# Split-BirA* proximity biotinylation at lipid droplet-mitochondria contacts in human HepG2 cells

To label proteins specifically where lipid droplets meet mitochondria, HepG2 hepatoma cells expressed two inactive halves of the biotin ligase BirA*, one anchored on the lipid droplet surface and one on the mitochondrial outer membrane; the ligase is only reconstituted where the two organelles come into close contact. After 16 hours with biotin, biotinylated proteins were captured on streptavidin and compared with captures from untransduced HepG2 cells given biotin. The study proposes that these contacts also involve the endoplasmic reticulum and host lipid-transfer proteins.

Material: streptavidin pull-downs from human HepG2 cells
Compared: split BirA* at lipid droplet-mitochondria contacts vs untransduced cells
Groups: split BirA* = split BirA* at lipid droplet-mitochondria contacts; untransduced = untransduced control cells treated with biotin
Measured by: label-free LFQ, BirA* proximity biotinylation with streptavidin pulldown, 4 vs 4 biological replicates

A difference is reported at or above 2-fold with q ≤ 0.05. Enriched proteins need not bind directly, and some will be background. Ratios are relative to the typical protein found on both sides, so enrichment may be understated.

Of 190 proteins tested, 26 were enriched.

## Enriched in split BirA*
RTN4 – Reticulon-4  13×, 4/4 agree, q=0.0002
EGFR – Epidermal growth factor receptor  13×, 4/4 agree, q=0.0003
VAPA – Vesicle-associated membrane protein-associated protein A  8.8×, 4/4 agree, q=2e-05
CALD1 – Caldesmon  8.2×, 4/4 agree, q=0.0001
CTTN – Src substrate cortactin  4.2×, 4/4 agree, q=0.0001
MYH9 – Myosin-9  2.4×, 4/4 agree, q=0.02

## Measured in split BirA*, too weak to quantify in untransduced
ESYT1 – Extended synaptotagmin-1  4/4 replicates
ZC3HAV1 – Zinc finger CCCH-type antiviral protein 1  4/4 replicates
STT3B – Dolichyl-diphosphooligosaccharide--protein glycosyltransferase subunit STT3B  4/4 replicates
LBR – Delta(14)-sterol reductase LBR  4/4 replicates
YKT6 – Synaptobrevin homolog YKT6  4/4 replicates
EMD – Emerin  4/4 replicates
VAPB – Vesicle-associated membrane protein-associated protein B/C  4/4 replicates
CCDC47 – PAT complex subunit CCDC47  4/4 replicates
PTPN1 – Tyrosine-protein phosphatase non-receptor type 1  4/4 replicates
WWOX – WW domain-containing oxidoreductase  4/4 replicates
STIM1 – Stromal interaction molecule 1  4/4 replicates
GPAT3 – Glycerol-3-phosphate acyltransferase 3  4/4 replicates
MBOAT7 – Membrane-bound acylglycerophosphatidylinositol O-acyltransferase MBOAT7  4/4 replicates
CLCC1 – Chloride channel CLIC-like protein 1  4/4 replicates
ITGB1 – Integrin beta-1  4/4 replicates
TMX1 – Thioredoxin-related transmembrane protein 1  4/4 replicates
ANKLE2 – Ankyrin repeat and LEM domain-containing protein 2  4/4 replicates
BCAP31 – B-cell receptor-associated protein 31  4/4 replicates
RAB7A – Ras-related protein Rab-7a  4/4 replicates
SLC30A7 – Zinc transporter 7  4/4 replicates

Enriched proteins are dominated by ER membrane components, including the tethers VAPA and VAPB, the lipid-transfer protein ESYT1, reticulon-4, STIM1 and the acyltransferases GPAT3 and MBOAT7, consistent with a three-way contact involving the ER. Because the reconstituted ligase is weaker than full-length BirA*, fewer proteins reach detection and nuclear envelope proteins such as LBR and emerin likely reflect ER continuity rather than contact-site specificity.